TGS1 Trimethylguanosine synthase, Saccharomyces cerevisiae [Q12052]

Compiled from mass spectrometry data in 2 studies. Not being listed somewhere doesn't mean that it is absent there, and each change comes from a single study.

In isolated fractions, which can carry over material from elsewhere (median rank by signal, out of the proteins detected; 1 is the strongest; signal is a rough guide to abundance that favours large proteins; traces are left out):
- cultured cells, chromatin	no. 1200 of 4000 (1 study)

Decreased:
- Zeocin vs untreated, in wild-type cells, in chromatin fraction of alpha-factor G1-arrested Saccharomyces cerevisiae cells: 1.7× (n=3)

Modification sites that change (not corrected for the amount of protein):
- S285 phosphorylation (Q12052): 8 days of starvation vs exponential growth, both untreated, in Saccharomyces cerevisiae cells grown in SD medium: 3.4× higher (n=3)
- S286 phosphorylation (Q12052): 8 days of starvation vs exponential growth, both untreated, in Saccharomyces cerevisiae cells grown in SD medium: 1.9× higher (n=3)